Staphylococcus aureus srrA, Transcriptional regulatory protein SrrA [Q2FY79]

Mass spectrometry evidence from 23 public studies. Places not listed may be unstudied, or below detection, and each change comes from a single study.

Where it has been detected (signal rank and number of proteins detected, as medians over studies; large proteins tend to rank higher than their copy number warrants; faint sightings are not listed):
- cultured cells [no. 280 of 1300 (22 studies, middle half 240 to 360)]

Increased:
- A549 cell infection environment vs TSB medium [ciprofloxacin-resistant Staphylococcus aureus (strain NCTC 8325 background)]: 1.9-fold (n=3)
- A549 cell infection environment vs TSB medium [ciprofloxacin-sensitive Staphylococcus aureus (strain NCTC 8325 background)]: 1.7-fold (n=3)
- 6 h vs 3 h of growth [cells of Staphylococcus aureus USA300 LAC grown in TSB]: 1.7-fold (n=4)
- 16 h vs 3 h of growth [cells of Staphylococcus aureus USA300 LAC grown in TSB]: 1.8-fold (n=4)
- 6 h vs 3 h of growth [secreted proteins from Staphylococcus aureus USA300 LAC cultures grown in TSB]: 1.6-fold (n=4)
- 16 h vs 3 h of growth [secreted proteins from Staphylococcus aureus USA300 LAC cultures grown in TSB]: 2.1-fold (n=4)
- growth in milk vs growth on bovine serum [Staphylococcus aureus JE2 (MRSA) cultures grown on agar]: 2.7-fold (n=5)

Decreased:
- crizotinib (0.5x MIC, 1 h) vs untreated [S. aureus Newman cultured in TSB]: 2-fold (n=3)
- crizotinib (0.5x MIC, 2 h) vs untreated [S. aureus Newman cultured in TSB]: 2.3-fold (n=3)
- 500 µM 2,2-dipyridyl (6 h) vs untreated [Staphylococcus aureus USA300 LAC wild-type cells grown in TSB]: 3.1-fold (n=3)
- growth on bovine serum vs growth on BHI [Staphylococcus aureus JE2 (MRSA) cultures grown on agar]: 2.6-fold (n=5)